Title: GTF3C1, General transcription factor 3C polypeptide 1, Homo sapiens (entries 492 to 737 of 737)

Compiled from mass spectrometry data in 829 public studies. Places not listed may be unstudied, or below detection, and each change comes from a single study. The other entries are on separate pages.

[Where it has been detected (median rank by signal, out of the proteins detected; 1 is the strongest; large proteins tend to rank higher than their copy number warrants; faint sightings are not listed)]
- skull  #3300 of 5100 (1 study)
- intestinal epithelial cell monolayers  #3500 of 5500 (1 study)
- brain  #3700 of 6300 (1 study)
- HFF-1 cells  #4000 of 7200 (2 studies, 3300 to 4700)
- testis  #3600 of 5700 (1 study)
- Capan-2 cells  #3300 of 4900 (1 study)
- liver endothelial cells  #4400 of 8400 (1 study)
- dentate gyrus  #3300 of 4900 (1 study)
- pelvis  #3600 of 5400 (1 study)
- kidney tubules  #3400 of 5000 (1 study)
- liver metastasis  #4100 of 7000 (1 study)
- glioblastoma cells  #4100 of 7200 (3 studies, 760 to 5200)
- hepatocytes  #3600 of 5100 (1 study)
- blood outgrowth endothelial cells  #4600 of 8300 (1 study)
- kidney cortex  #4000 of 6200 (1 study)
- naive T cells  #3700 of 5400 (1 study)
- colorectal tumor  #4600 of 8000 (2 studies, 3300 to 5900)
- transplanted colon organoids  #4300 of 6700 (1 study)
- dermal fibroblasts  #4000 of 5800 (3 studies, 1600 to 4600)
- skin organoid epidermis  #4600 of 7100 (1 study)
- articular chondrocytes  #4800 of 7200 (1 study)
- prefrontal cortex  #5500 of 8500 (1 study)

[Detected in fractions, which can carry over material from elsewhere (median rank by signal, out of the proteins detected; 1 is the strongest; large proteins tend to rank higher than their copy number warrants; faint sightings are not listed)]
- Huh7 cells, nucleus  #130 of 4200 (1 study)
- HEK293 cells, chromatin  #200 of 4500 (1 study)
- fibroblasts, nucleus (Homo sapiens with Murine respirovirus)  #470 of 6600 (1 study)
- fibroblasts, nucleus  #470 of 6600 (1 study)
- HCT116 cells, nucleus  #300 of 2700 (3 studies, 120 to 740)
- HAP1 cells, nucleus  #420 of 2400 (1 study)
- HEK293T cells, microsomes  #690 of 6400 (1 study)
- HEK293F cells, nucleus  #640 of 5100 (1 study)
- RPE1 cells, chromatin  #610 of 4600 (1 study)
- KBM-7 cells, chromatin  #520 of 3200 (1 study)
- HEK293T cells, FUS droplets  #480 of 2400 (1 study)
- LAPC-4 cells, extracellular vesicles  #750 of 5600 (1 study)
- HEK293T cells, REEP5-positive ER membrane vesicles  #640 of 3700 (1 study)
- H1299 cells, nuclear inclusions  #610 of 3300 (1 study)
- U2OS cells, chromatin  #650 of 3600 (2 studies, 460 to 840)
- metastatic melanoma tissue, extracellular vesicles  #870 of 6000 (1 study)
- naive pluripotent stem cells, chromatin  #840 of 5600 (1 study)
- ARH-77 cells, cell surface  #570 of 2500 (1 study)
- K562 cells, NP-40-soluble fraction  #860 of 5400 (1 study)
- U2OS cells, microtubule-enriched residue  #650 of 2800 (1 study)
- HEK293 cells, Sarkosyl-soluble fraction  #740 of 3300 (1 study)
- MRC-5 cells, membranes  #680 of 2800 (1 study)
- HEK293 cells, nucleoplasm  #870 of 4000 (1 study)
- AMO-1 cells, cell surface  #770 of 3000 (2 studies, 710 to 840)
- glioblastoma cells, mitochondria-associated membranes  #1200 of 7500 (1 study)
- kidney organoids, cellular fraction  #1100 of 4100 (1 study)
- BLaER1 cells, chromatin  #1200 of 4800 (1 study)
- fibroblasts, organelles  #1800 of 6700 (1 study)
- angular gyrus, sarkosyl-insoluble fraction  #2100 of 7500 (1 study)

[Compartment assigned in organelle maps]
- nucleus  NCI-H1568 cells, NCI-H1975 cells, NCI-H2009 cells, NCI-H727 cells, Flp-In 293 cells, HEK293 cells, SGBS adipocytes, SGBS preadipocytes, iNeurons, HCT116 cells

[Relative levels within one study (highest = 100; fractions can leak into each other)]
- MDA-MB-453 cells 100, HCC1599 cells 90, HCC2157 cells 76, SUM185PE cells 69, down to MDA-MB-231 cells 54
- Kupffer cells 100, liver sinusoidal endothelial cells 65, hepatic stellate cells 52, hepatocytes 26
- induced pluripotent stem cells 100, embryoid bodies 99, foreskin fibroblasts 45
- embryonic stem cells 100, 2102Ep cells 66
- induced pluripotent stem cells 100, HUVEC 17, iPSC-derived endothelial cells 16
- HEK293T cells 100, Jurkat cells 76, SK-N-AS cells 74, CAL-33 cells 46
- HEK293T cells 100, HCT116 cells 84, U2OS cells 71, RPE1 cells 55
- HepG2 cells 100, HuH-6 cells 80, HLF cells 72, PLC/PRF/5 cells 69, down to SNU-387 cells 39
- MIA PaCa-2 cells 100, HPAC cells 88, Panc 10.05 cells 80, PANC-1 cells 78, down to SW1990 cells 40
- HepG2 cells 100, Huh-6 cells 80, HLF cells 72, PLC/PRF/5 cells 69, down to SNU-387 cells 39
- GIN8 cells 100, GIN31 cells 69, GIN28 cells 48, astrocytes 47
- IGROV1 cells 100, A2780 cells 85, NIH:OVCAR-3 cells 72, OVSAHO cells 65, down to JHOC-5 cells 45
- fractions of neural stem cells: nucleus 100, whole 48, cytosol 48

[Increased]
- primary B cells isolated from human peripheral blood and cultured; EBV infection (4 days) vs uninfected: 1.4-fold (n=3)
- primary B cells isolated from human peripheral blood and cultured; EBV infection (7 days) vs uninfected: 1.3-fold (n=3)
- surgically resected breast tissue from patients with triple-negative breast cancer; triple-negative breast tumor vs matched adjacent non-tumor tissue: 1.6-fold (n=9)
- laser-microdissected epithelial cells from human fallopian tube lesions and high-grade serous carcinoma; invasive carcinoma vs FOXJ1-negative epithelium: 1.5-fold (n=6)
- crude chromatin fraction of human HEK293 cells; heat shock vs control: 3.1-fold (n=3)
- crude chromatin fraction of human HEK293 cells; heat shock followed by recovery vs control: 2.5-fold (n=3)
- human HEK293 cells; MG132 vs untreated, in Tim8b knockout: 1.5-fold (n=3)
- human HEK293T cells; MG132 vs DMSO in complete medium: 1.7-fold (n=4)
- human HEK293T cells; MG132 vs DMSO in cysteine-free medium: 1.9-fold (n=4)
- hepatic progenitor cells (day 9 of differentiation) derived from human embryonic stem cells; HNF4A DNA-binding domain deletion vs wild type, at day 9: 2.3-fold (n=4)
- immature hepatocytes (day 16 of differentiation) derived from human embryonic stem cells; HNF4A DNA-binding domain deletion vs wild type, at day 16: 4.6-fold (n=4)
- human HFFF-TERT fibroblasts; MG132 (from 2 h after infection) vs no MG132, in vaccinia virus infection at 12 h: 1.4-fold (n=3)
- human induced pluripotent stem cells 201B7 vs human dermal fibroblasts HDF1388 in culture; iPSC 201B7 vs parental dermal fibroblasts: 5.6-fold (n=3)
- formalin-fixed paraffin-embedded liver tissue from patients with hepatocellular carcinoma; lymphocyte-rich hepatocellular carcinoma vs adjacent normal tissue: 1.8-fold (n=13)
- early-stage non-small cell lung cancer tumours; large cell neuroendocrine carcinoma vs adenocarcinoma: 1.3-fold (n=10)

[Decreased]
- human cerebral organoids derived from stem cells; day 43 vs day 0 of differentiation: 1.4-fold (n=4)
- human cerebral organoids derived from stem cells; day 70 vs day 0 of differentiation: 1.5-fold (n=4)
- human cerebral organoids derived from stem cells; day 120 vs day 0 of differentiation: 1.5-fold (n=4)
- 10-week cortical organoids differentiated from human induced pluripotent stem cells vs human induced pluripotent stem cells (UCLiOO017-A-1 line); cortical organoids (IDMA medium) vs undifferentiated iPSCs: 3.7-fold (n=3)
- 10-week cortical organoids differentiated from human induced pluripotent stem cells vs human induced pluripotent stem cells (UCLiOO017-A-1 line); cortical organoids (BrainPhys medium) vs undifferentiated iPSCs: 4.2-fold (n=3)
- human cultured cell line; 17-AAG vs DMSO, in wild-type cells: 1.7-fold (n=3)
- cultured human cells; STM METTL3 inhibitor vs DMSO: 1.4-fold (n=4)
- human neocortex-derived neuroepithelial stem cell cultures; 120 days of differentiation vs undifferentiated stem cells: 1.6-fold (n=2)
- human GSC456 glioblastoma stem cells; YRDC knockdown vs control knockdown, both in high threonine medium: 1.3-fold (n=4)
- human HEK293T cells; cysteine-free medium vs complete medium (24 h): 1.5-fold (n=4)
- lysosomes purified from human HEK293T cells; LYSET knockout vs wild type: 1.7-fold (n=3)
- human HepG2 cells; simvastatin (25 µM, 48 h) vs vehicle control: 2.6-fold (n=3, technical repeats)
- human HL-60 acute myeloid leukemia cells; venetoclax-azacitidine resistant subline vs parental: 2-fold (n=4)
- human HMC3 microglial cells; narciclasine (24 h) vs DMSO: 1.6-fold (n=3)
- human hTERT RPE-1 retinal pigment epithelial cells; ionizing radiation-induced senescence vs proliferating cells: 2.3-fold (n=4)
- human Huh7.5 hepatoma cells transduced with lentivirus; Zika virus infection vs mock, in empty-vector control cells: 1.9-fold (n=4)
- human Huh7.5 hepatoma cells transduced with lentivirus; dengue virus 2 infection vs mock, in empty-vector control cells: 1.7-fold (n=5)
- NP-40-insoluble fraction of human IMR90 lung fibroblasts; replicative senescent vs proliferative: 1.6-fold (n=4)
- NP-40-insoluble fraction of human IMR90 lung fibroblasts; replicative senescent vs proliferative, both ATP-supplemented: 1.5-fold (n=4)
- proliferative early-passage human IMR90 lung fibroblasts; Inflachromene (5 days) vs untreated: 1.8-fold (n=3)
- proliferative early-passage human IMR90 lung fibroblasts; DMAG-17 (3 days) vs untreated: 3-fold (n=3)
- induced hepatocytes differentiated from human iPSCs in culture vs human induced pluripotent stem cells; induced hepatocytes vs iPSCs, both control: 2.7-fold (n=5)
- human hiPSC-derived Ngn2-induced neurons vs human hiPSCs; Ngn2-induced neurons (18 days) vs hiPSCs: 1.8-fold (n=2)
- H9 human embryonic stem cells differentiating into induced neurons by NGN2 induction; day 10 vs day 0 of neuronal differentiation: 1.3-fold (n=2)
- human iPSC-derived NGN2-induced glial-free excitatory neurons (igNeurons) differentiated from iPSCs; 9 days of differentiation vs undifferentiated iPSCs: 2.9-fold (n=3)
- human iPSC-derived NGN2-induced glial-free excitatory neurons (igNeurons) differentiated from iPSCs; day 40 neurons vs undifferentiated iPSCs: quantified only in iPSC day 0 (n=3)
- human iPSC-derived cells carrying doxycycline-inducible NGN2, cultured feeder-free; day 7 of neuronal induction vs undifferentiated iPSCs: 1.5-fold (n=3)
- human iPSC-derived cardiomyocytes; day 60 vs day 5 of maturation, wild type: 3.8-fold (n=3)
- human iPSC-derived cardiomyocytes; day 60 vs day 5 of maturation, cTnC D65A mutant: 2.3-fold (n=3)
- human iPSC-derived endothelial cells vs human induced pluripotent stem cells; iPSC-derived endothelial cells (day 21) vs undifferentiated iPSCs: 5.4-fold (n=3)
- human induced pluripotent stem cells differentiated into keratinocytes in culture; day 17 of differentiation vs day 0: 1.9-fold (n=5)
- human KOLF2.1J iPSCs differentiated into neurons in culture; day 10 of neuronal differentiation vs undifferentiated iPSCs: 1.9-fold (n=5)
- human KOLF2.1J iPSCs differentiated into neurons in culture; day 14 of neuronal differentiation vs undifferentiated iPSCs: 2.2-fold (n=5)
- human KOLF2.1J iPSCs differentiated into neurons in culture; day 21 of neuronal differentiation vs undifferentiated iPSCs: 2.2-fold (n=5)
- human KOLF2.1J iPSCs differentiated into neurons in culture; day 28 of neuronal differentiation vs undifferentiated iPSCs: 3.7-fold (n=5)
- human Ff-I01 iPSCs differentiated into hepatocyte-like cells in 2D culture; day 17 of differentiation vs day 0 iPSCs: 1.7-fold (n=2)
- human Ff-I01 iPSCs differentiated into hepatocyte-like cells in 2D culture; day 21 of differentiation vs day 0 iPSCs: 2-fold (n=3)
- human jejunal enteroids derived from adult stem cells; basal-out suspension culture vs Matrigel culture, both in differentiation medium for 6 days: 2.4-fold (n=4)
- human jejunal enteroids derived from adult stem cells; apical-out suspension culture vs Matrigel culture, both in differentiation medium for 6 days: 2.4-fold (n=4)
- NP-40-soluble proteins of human K562 cells; heat shock (0 h recovery) vs mock shock: 2.2-fold (n=3)
- NP-40-soluble proteins of human K562 cells; heat shock (1 h recovery) vs mock shock: 1.9-fold (n=3)
- NP-40-soluble proteins of human K562 cells; heat shock (2 h recovery) vs mock shock: 1.9-fold (n=3)
- NP-40-soluble proteins of human K562 cells; heat shock (3 h recovery) vs mock shock: 1.8-fold (n=3)
- human LNCaP cells grown in charcoal-stripped serum medium; 10 nM R1881 vs ethanol vehicle: 1.7-fold (n=3)
- human LUHMES cells differentiated towards neurons in culture; day 15 of differentiation vs day 0, wild type: 1.7-fold (n=3)
- human MCF10A cells; TGF-β1 (10 days) vs untreated: 1.3-fold (n=2)
- human MDA-MB-231 breast cancer cells; palbociclib (7 days) vs DMSO, in serum-containing medium: 1.9-fold (n=2)
- human MDA-MB-231 breast cancer cells; palbociclib (7 days) vs DMSO, serum-free medium for the last 24 h: 1.8-fold (n=3)
- human MM.1S multiple myeloma cells; E14 (1 µM, 18 h) vs DMSO: 1.5-fold (n=4)
- pancreatic cells differentiated in vitro from human embryonic stem cell line HUES8; day 59 duct-like organoids vs day 13 pancreatic progenitors: 1.4-fold (n=3)
- human PC3 cells; compound T (48 h) vs DMSO: 1.9-fold (n=3)
- human ReNcell neural stem cells differentiated into neurons; day 8 vs day 0 of neuronal induction, 2D culture: 1.4-fold (n=2)
- human ReNcell neural stem cells differentiated into neurons; day 18 vs day 0 of neuronal induction, 2D culture: 1.6-fold (n=2)
- human RPE1 cells arrested in G1 with palbociclib; palbociclib alone (enlarged) vs palbociclib plus Torin1 for 6 days: 1.3-fold (n=3)
- in vitro differentiated human SGBS adipocytes; 10 µM TBBPA vs DMSO (8 days): 1.5-fold (n=4)
- human SH-SY5Y neuroblastoma cells; FT671 vs DMSO, undifferentiated: 1.9-fold (n=3)
- human SH-SY5Y neuroblastoma cells; differentiation for 10 days vs undifferentiated, wild type: 1.7-fold (n=3)
- human SK-N-BE2 neuroblastoma cells; VZV infection (48 h) vs uninfected: 1.7-fold (n=12)
- tissue-engineered human veins; reconditioning with whole blood vs decellularized: 1.7-fold (n=15)
- human WI-38 fibroblast cells; aging vs control: 2.5-fold

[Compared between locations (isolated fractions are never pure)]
- Homo sapiens; embryonal carcinoma cells vs foreskin fibroblasts: quantified only in EC cells (n=3)
- Homo sapiens; blood outgrowth endothelial cells vs umbilical vein endothelial cells, both untreated: 1.6-fold lower (n=3)
- Homo sapiens; cancer-associated fibroblasts vs cancer cell lines: 1.9-fold lower (n=3)
- Homo sapiens CD4+ T cells; nucleus vs cytosol, resting cells: 5.3-fold higher (n=3)
- Homo sapiens cultured cells; nucleus vs cytoplasm in mock-infected cells: 24-fold higher (n=4)
- Homo sapiens; embryonic stem cells vs foreskin fibroblasts: quantified only in hESCs (n=3)
- Homo sapiens; fibroblasts vs iPSCs: 2.2-fold lower (n=3)
- Homo sapiens; foreskin fibroblasts vs H9 embryonic stem cells: 1.7-fold lower (n=3)
- Homo sapiens; foreskin fibroblasts vs HS980 embryonic stem cells: 1.3-fold lower (n=3)
- Homo sapiens foreskin fibroblasts; nuclear vs cytoplasmic fraction, mock-infected: 3.9-fold higher (n=3)
- Homo sapiens HEK293F cells; nuclear fraction vs cytoplasmic fraction: 10-fold higher (n=4)
- Homo sapiens; HepG2 cells vs PH5CH hepatocytes: 1.7-fold higher (n=3)
- Homo sapiens; HT-29 cells vs iPSCs: 1.3-fold lower (n=3)
- Homo sapiens; HUVECs vs iPSCs: 5.3-fold lower (n=3)
- sorted cells of the IDH1-mutant astrocytoma-derived line LGG275 after growth factor withdrawal; CD44-negative GLAST-negative oligodendrocyte-like cells vs CD44-positive GLAST-positive astrocyte-like cells: 1.6-fold higher (n=3)
- Homo sapiens; liver sinusoidal endothelial cells vs hepatocytes: 2.5-fold higher (n=3)
- human neural stem cells; nucleus vs whole cell input: 2.1-fold higher (n=4)
- human neural stem cells; nucleus vs cytosol: 2.1-fold higher (n=4)
- Homo sapiens; stroma vs tumor epithelium: 2.4-fold higher (n=15)

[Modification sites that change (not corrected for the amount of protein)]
- S1062 phosphorylation (Q12789): human 5637 bladder cancer cells; hypoxia and glucose deprivation vs normoxia and glucose-replete: 3.1-fold lower (n=3)
- S1062 phosphorylation (Q12789): human foreskin fibroblast HFF-1 cells; monkeypox virus infection (12 h) vs mock: 1.6-fold higher (n=5)
- S1062 phosphorylation (Q12789): human foreskin fibroblast HFF-1 cells; monkeypox virus infection (24 h) vs mock: 1.7-fold higher (n=5)
- S1062 phosphorylation (Q12789): human MIA PaCa-2 pancreatic cancer cells; MRTX1257 (24 h) vs DMSO: 1.5-fold lower (n=4)
- S1062 phosphorylation (Q12789): human MIA PaCa-2 cells; 10% serum (10 min) vs untreated: 5.8-fold lower (n=4)
- S1062 phosphorylation (Q12789): human PANC-1 pancreatic carcinoma cells; vvDD-IL2 vaccinia virus infection vs mock: 1.3-fold higher (n=4)
- S1062 phosphorylation (Q12789): human RPE1 epithelial cells; DYRK1B-SFB overexpression (doxycycline, 36 h) vs DYRK1B control line: 1.4-fold lower (n=2)
- S1062 phosphorylation (Q12789): human SW837 colorectal cancer cells; MRTX1257 (72 h) vs DMSO: 2.1-fold higher (n=4)
- S1063 phosphorylation (Q12789): human OVCAR5 ovarian cancer cells; cisplatin for 24 h vs untreated, V5 control cells: 2.8-fold higher (n=4)
- S1063 phosphorylation (Q12789): human RPE1 epithelial cells; DYRK1B-SFB overexpression (doxycycline, 36 h) vs DYRK1B control line: 1.6-fold lower (n=2)
- S1068 phosphorylation (Q12789): human BL-2 Burkitt lymphoma cells; 30 min anti-IgM stimulation vs unstimulated, both with DMSO solvent: 1.5-fold lower (n=2)
- S1068 phosphorylation (Q12789): human NCI-H358 lung cancer cells; MRTX1257 (24 h) vs DMSO: 2.5-fold higher (n=4)
- S1068 phosphorylation (Q12789): human MIA PaCa-2 cells; 10% serum (10 min) vs untreated: 1.6-fold lower (n=4)
- S1068 phosphorylation (Q12789): human OVCAR5 ovarian cancer cells; cisplatin for 24 h vs untreated, V5 control cells: 1.9-fold higher (n=4)
- S1068 phosphorylation (Q12789): human OVCAR5 ovarian cancer cells; cisplatin for 24 h vs untreated, V5-CT45 cells: 2-fold higher (n=4)
- S1068 phosphorylation (Q12789): human RMS559 rhabdomyosarcoma cells (FGFR4 V550L); LY2874455 (100 nM) vs FGF1 (100 ng/ml): 3.8-fold higher (n=3)
- S1068 phosphorylation (Q12789): human RPE1 epithelial cells; DYRK1B-SFB overexpression (doxycycline, 36 h) vs DYRK1B control line: 1.3-fold lower (n=2)
- S1068 phosphorylation (Q12789): human skin-derived mast cells cultured from skin; SCF (8 min) vs untreated: 2-fold lower (n=3)
- S1068 phosphorylation (Q12789): human skin-derived mast cells cultured from skin; SCF (30 min) vs untreated: 2.8-fold lower (n=3)
- S1068 phosphorylation (Q12789): human skin-derived mast cells cultured from foreskin tissue; SCF (8 min) vs untreated: 2-fold lower (n=3)
- S1068 phosphorylation (Q12789): human skin-derived mast cells cultured from foreskin tissue; SCF (30 min) vs untreated: 2.8-fold lower (n=3)
- S1068 phosphorylation (Q12789): human SW-480 colorectal adenocarcinoma cells; LB-100 (4 µM, 12 h) vs untreated: 1.6-fold lower (n=4)
- S1068 phosphorylation (Q12789): human SW837 colorectal cancer cells; MRTX1257 (24 h) vs DMSO: 1.4-fold higher (n=4)
- S1068 and/or S1073 phosphorylation (Q12789): differentiated human SGBS adipocytes at day 12; 2 µM rosiglitazone vs solvent control: 2.2-fold higher (n=4)
- S1173 phosphorylation (Q12789): human PANC-1 pancreatic carcinoma cells; vvDD-IL2 vaccinia virus infection vs mock: 1.6-fold higher (n=4)
- S1253 phosphorylation (Q12789): human RPE-1 retinal pigment epithelial cells; DYRK1A(WT)-SFB overexpression vs parental: 4.6-fold lower (n=4)
- S1253 phosphorylation (Q12789): human RPE-1 retinal pigment epithelial cells; kinase-dead DYRK1A(K188R)-SFB vs wild-type DYRK1A-SFB overexpression: 4.1-fold higher (n=4)
- S1632 phosphorylation (Q12789): human BL-2 Burkitt lymphoma cells; 30 min anti-IgM stimulation vs unstimulated, both with DMSO solvent: 1.4-fold lower (n=2)
- S1632 phosphorylation (Q12789): human retinal pigment epithelial cells; USP7 inhibitor (2 h) vs untreated: 1.3-fold higher (n=3)
- S1632 phosphorylation (Q12789): human retinal pigment epithelial cells; USP7 inhibitor (4 h) vs untreated: 1.8-fold higher (n=2)
- S1632 phosphorylation (Q12789): human retinal pigment epithelial cells; okadaic acid vs untreated: 2.9-fold higher (n=3)
- S1653 phosphorylation (Q12789): human BL-2 Burkitt lymphoma cells; 30 min anti-IgM stimulation vs unstimulated, both with DMSO solvent: 1.5-fold lower (n=2)
- S1653 phosphorylation (Q12789): human NCI-H358 lung cancer cells; MRTX1257 (24 h) vs DMSO: 1.3-fold lower (n=4)
- S1653 phosphorylation (Q12789): human retinal pigment epithelial cells; okadaic acid vs untreated: 1.5-fold lower (n=3)
- S1653 phosphorylation (Q12789): human SW-480 colorectal adenocarcinoma cells; LB-100 (4 µM, 12 h) vs untreated: 1.6-fold higher (n=4)
- S1653 phosphorylation (Q12789): human U2OS osteosarcoma cells; ionizing irradiation vs untreated, RNA-Bee lysis: 2-fold lower (n=3)
- S1840 phosphorylation (Q12789): human OVCAR5 ovarian cancer cells; cisplatin for 24 h vs untreated, V5 control cells: quantified only in V5 cisplatin 24h (n=4)
- S1854 phosphorylation (Q12789): human RPE1 epithelial cells; DYRK1B-SFB overexpression (doxycycline, 36 h) vs DYRK1B control line: 1.7-fold lower (n=2)
- S1856 phosphorylation (Q12789): differentiated human SGBS adipocytes at day 12; 2 µM rosiglitazone vs solvent control: 4.5-fold lower (n=4)
- S1856 phosphorylation (Q12789): human SW-480 colorectal adenocarcinoma cells; LB-100 (4 µM, 12 h) vs untreated: 1.5-fold lower (n=4)
- S1865 phosphorylation (Q12789): human BL-2 Burkitt lymphoma cells; 30 min anti-IgM stimulation vs unstimulated, both with DMSO solvent: 1.4-fold higher (n=2)
- S1865 phosphorylation (Q12789): human BT-474 cells; 10% serum (10 min) vs untreated: 2.4-fold higher (n=4)
- S1865 phosphorylation (Q12789): human cardiac myocytes (HCM) in culture; 10% serum (10 min) vs untreated: 1.7-fold higher (n=4)
- S1865 phosphorylation (Q12789): human DLD-1 cells; 10% serum (10 min) vs untreated: 2-fold higher (n=4)
- S1865 phosphorylation (Q12789): human HaCaT cells; 10% serum (10 min) vs untreated: 3.6-fold higher (n=4)
- S1865 phosphorylation (Q12789): human HepG2 cells; 10% serum (10 min) vs untreated: 1.7-fold higher (n=4)
- S1865 phosphorylation (Q12789): human OVCAR5 ovarian cancer cells; cisplatin for 24 h vs untreated, V5 control cells: quantified only in V5 cisplatin 24h (n=4)
- S1865 phosphorylation (Q12789): human OVCAR5 ovarian cancer cells; cisplatin for 24 h vs untreated, V5-CT45 cells: quantified only in CT45 cisplatin 24h (n=4)
- S1865 phosphorylation (Q12789): human PANC-1 pancreatic carcinoma cells; vvDD-IL2 vaccinia virus infection vs mock: 1.4-fold higher (n=4)
- S1865 phosphorylation (Q12789): human U2OS osteosarcoma cells; ionizing irradiation vs untreated, RNA-Bee lysis: 2.2-fold higher (n=3)
- S1868 phosphorylation (Q12789): human BT-474 cells; 10% serum (10 min) vs untreated: 1.8-fold higher (n=4)
- S1868 phosphorylation (Q12789): human OVCAR5 ovarian cancer cells; cisplatin for 24 h vs untreated, V5 control cells: quantified only in V5 cisplatin 24h (n=4)
- S1868 phosphorylation (Q12789): human RPE1 epithelial cells; DYRK1B-SFB overexpression (doxycycline, 36 h) vs DYRK1B control line: 1.5-fold lower (n=2)
- S1868 phosphorylation (Q12789): human SU-DHL-4 cells; additional 10% serum (10 min) vs untreated: 9-fold higher (n=4)
- S1868 phosphorylation (Q12789): human U2OS osteosarcoma cells; ionizing irradiation vs untreated, RNA-Bee lysis: 2.1-fold higher (n=3)
- S1962 phosphorylation (Q12789): human HaCaT cells; 10% serum (10 min) vs untreated: 15-fold higher (n=4)
- S1962 phosphorylation (Q12789): human RPE-1 retinal pigment epithelial cells; DYRK1A(WT)-SFB overexpression vs parental: 1.7-fold lower (n=4)
- S1962 phosphorylation (Q12789): human RPE-1 retinal pigment epithelial cells; kinase-dead DYRK1A(K188R)-SFB vs wild-type DYRK1A-SFB overexpression: 1.3-fold higher (n=4)
- S513 phosphorylation (Q12789): human pluripotent stem cells differentiating into cerebral organoids; 8 days vs 0 min of differentiation: 1.6-fold lower (n=4)
- S603 phosphorylation (Q12789): human pluripotent stem cells differentiating into cerebral organoids; 4 days vs 0 min of differentiation: 1.8-fold lower (n=4)
- S603 phosphorylation (Q12789): human pluripotent stem cells differentiating into cerebral organoids; 8 days vs 0 min of differentiation: 1.7-fold lower (n=4)
- S739 phosphorylation (Q12789): human A549 cells; HBSS starvation (1 h) vs fed DMEM: 2-fold higher (n=6)
- S739 phosphorylation (Q12789): human PANC-1 pancreatic carcinoma cells; vvDD-IL2 vaccinia virus infection vs mock: 1.7-fold higher (n=4)
- S739 phosphorylation (Q12789): differentiated human SGBS adipocytes at day 12 vs human SGBS preadipocytes; differentiated adipocytes (solvent) vs preadipocytes: 3.6-fold higher (n=4)
- S739 phosphorylation (Q12789): human SW-480 colorectal adenocarcinoma cells; LB-100 (4 µM, 12 h) vs untreated: 1.6-fold lower (n=4)
- S739 phosphorylation (Q12789): human U251 glioblastoma cells; 10 µM L41 (72 h) vs untreated: 1.6-fold higher (n=4)
- S739 phosphorylation (Q12789): orthotopic xenograft tumours of human HPAF-II pancreatic cancer cells in NSG mice; ETC-159 (56 h) vs vehicle: 1.9-fold lower (n=5)
- S748 phosphorylation (Q12789): human A549 cells; HBSS starvation (1 h) vs fed DMEM: 1.7-fold lower (n=6)
- S751 phosphorylation (Q12789): human HaCaT cells; 10% serum (10 min) vs untreated: 1.5-fold higher (n=4)
- S751 phosphorylation (Q12789): human MIA PaCa-2 pancreatic cancer cells; MRTX1257 (24 h) vs DMSO: 1.4-fold lower (n=4)
- S751 phosphorylation (Q12789): human RPE-1 retinal pigment epithelial cells; DYRK1A(WT)-SFB overexpression vs parental: 2.6-fold lower (n=4)
- S751 phosphorylation (Q12789): human RPE-1 retinal pigment epithelial cells; kinase-dead DYRK1A(K188R)-SFB vs wild-type DYRK1A-SFB overexpression: 2.7-fold higher (n=4)
- S754 phosphorylation (Q12789): human PANC-1 pancreatic carcinoma cells; vvDD-IL2 vaccinia virus infection vs mock: 1.4-fold higher (n=4)
- S754 phosphorylation (Q12789): human SW837 colorectal cancer cells; MRTX1257 (72 h) vs DMSO: 1.9-fold higher (n=4)
- S844 phosphorylation (Q12789): human BL-2 Burkitt lymphoma cells; 30 min anti-IgM stimulation vs unstimulated, both with DMSO solvent: 3-fold higher (n=2)
- S844 phosphorylation (Q12789): human DLD-1 cells; 10% serum (10 min) vs untreated: 58-fold higher (n=4)
- T1064 phosphorylation (Q12789): human SW837 colorectal cancer cells; MRTX1257 (72 h) vs DMSO: 2.1-fold higher (n=4)
- T1873 phosphorylation (Q12789): human BL-2 Burkitt lymphoma cells; 30 min anti-IgM stimulation vs unstimulated, both with DMSO solvent: 1.4-fold higher (n=2)
- T1873 phosphorylation (Q12789): human PANC-1 pancreatic carcinoma cells; vvDD-IL2 vaccinia virus infection vs mock: 1.4-fold higher (n=4)
- T1873 phosphorylation (Q12789): human RPE1 epithelial cells; DYRK1B-SFB overexpression (doxycycline, 36 h) vs DYRK1B control line: 1.7-fold lower (n=2)
- T1878 phosphorylation (Q12789): human BL-2 Burkitt lymphoma cells; 30 min anti-IgM stimulation vs unstimulated, both with DMSO solvent: 1.4-fold higher (n=2)
- T1881 phosphorylation (Q12789): human BT-474 cells; 10% serum (10 min) vs untreated: 4.8-fold lower (n=4)
- T1881 phosphorylation (Q12789): human PANC-1 pancreatic carcinoma cells; vvDD-IL2 vaccinia virus infection vs mock: 1.9-fold lower (n=4)
- T514 phosphorylation (Q12789): human NCI-H358 lung cancer cells; MRTX1257 (24 h) vs DMSO: 2.3-fold lower (n=4)
- T514 phosphorylation (Q12789): human MIA PaCa-2 pancreatic cancer cells; MRTX1257 (24 h) vs DMSO: 3-fold lower (n=4)
- T514 phosphorylation (Q12789): human PANC-1 pancreatic carcinoma cells; vvDD-IL2 vaccinia virus infection vs mock: 1.4-fold lower (n=4)
- T514 phosphorylation (Q12789): human pluripotent stem cells differentiating into cerebral organoids; 8 days vs 0 min of differentiation: 1.5-fold lower (n=4)